# Tripartite motif-containing protein 67 (Trim67) in Mus musculus

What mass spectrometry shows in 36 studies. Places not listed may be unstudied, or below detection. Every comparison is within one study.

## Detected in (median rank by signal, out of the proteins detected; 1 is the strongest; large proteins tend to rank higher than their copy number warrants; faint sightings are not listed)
cortical neurons (Mus musculus with West Nile virus) — #900 of 4800 (1 study)
cortical neurons — #1700 of 5500 (7 studies, 970 to 2600)
hippocampal neurons — #2100 of 7300 (2 studies, 2000 to 2100)
primary neurons — #2400 of 9200 (1 study)
inhibitory forebrain neurons — #1700 of 3800 (1 study)
subcutaneous adipose tissue — #3000 of 8700 (1 study)
brown adipose tissue — #2800 of 6600 (2 studies, 1800 to 3800)
cerebellum — #3000 of 6700 (4 studies, 2000 to 4000)
embryonic cerebral cortex — #2900 of 6200 (2 studies, 2600 to 3300)
hippocampus — #3700 of 7100 (4 studies, 1500 to 5600)
visceral adipose tissue — #4200 of 8700 (1 study)
retina — #3900 of 7300 (3 studies, 3300 to 4500)
embryo head — #3900 of 7400 (1 study)
spinal cord stem cell cultures — #3300 of 4900 (1 study)
striatum — #4000 of 7200 (2 studies, 4000 to 4100)

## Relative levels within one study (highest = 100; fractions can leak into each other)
cerebellum 100, frontal cortex 56, hippocampus 54, olfactory bulb 47, down to striatum 38

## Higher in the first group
interscapular brown adipose tissue of mice | high-fat diet vs normal chow diet | 2.7-fold (n=4)
brown adipose tissue of adult male C57BL/6J mice | diet-induced obesity (high-fat diet) vs normal chow control | 3.5-fold (n=6)
inguinal white adipose tissue of adult male C57BL/6J mice | high-fat diet-induced obesity vs chow-fed control | 4.1-fold (n=5)
neocortex lysate of CD-1 mice | E15.5 vs E14 | 17-fold (n=3)
subcutaneous white adipose tissue of adult male C57BL/6 mice | high-fat diet vs control diet | 2-fold (n=6)

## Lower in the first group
brain of C57BL/6J mice | 4 weeks vs 1 week of age | 12-fold (n=9)

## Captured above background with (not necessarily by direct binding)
streptavidin pull-downs of biotinylated proteins from cultured mouse embryonic cortical neurons | Myc-BirA*-TRIM9 deltaRING pull-down vs Myc-BirA* alone | 2.2-fold (n=2)
streptavidin pull-downs of biotinylated proteins from cultured mouse embryonic cortical neurons | Myc-BirA*-TRIM67 deltaRING pull-down vs Myc-BirA* alone | 290-fold (n=2)

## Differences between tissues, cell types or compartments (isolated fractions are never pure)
Mus musculus | brain capillary fraction vs whole brain lysate | 3-fold lower (n=4)
Mus musculus | cerebellum vs frontal cortex | 1.8-fold higher (n=8)

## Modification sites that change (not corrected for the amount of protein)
S116 phosphorylation (Q505D9): cultured hippocampal neurons from mouse embryos (DIV21) | high KCl (56 mM, 5 min) vs low KCl (5.6 mM, 5 min) | 1.8-fold lower (n=4)
S275 phosphorylation (Q505D9): mouse embryonic stem cells (E14TG2a) differentiated towards epiblast-like cells | 72 h of epiblast-like cell induction vs untreated | quantified only in 72 h (n=4)
T38 phosphorylation (Q505D9): cultured hippocampal neurons from mouse embryos (DIV21) | high KCl (56 mM, 5 min) vs low KCl (5.6 mM, 5 min) | 1.5-fold lower (n=4)